== RUN and FYVE domain containing 1 (RUFY1) in Gallus gallus ==

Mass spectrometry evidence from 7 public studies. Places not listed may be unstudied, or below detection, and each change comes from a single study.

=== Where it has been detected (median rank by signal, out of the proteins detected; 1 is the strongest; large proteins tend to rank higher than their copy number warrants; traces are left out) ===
bursa of Fabricius (Gallus gallus with Reticuloendotheliosis virus); #210 of 5600 (1 study)
DT40 cells; #1700 of 5100 (2 studies, 1500 to 1900)
midbrain; #2300 of 5800 (1 study)
chondrogenic micromass culture; #2800 of 5900 (1 study)
liver; #3000 of 5300 (1 study)
brain; #3500 of 6300 (1 study)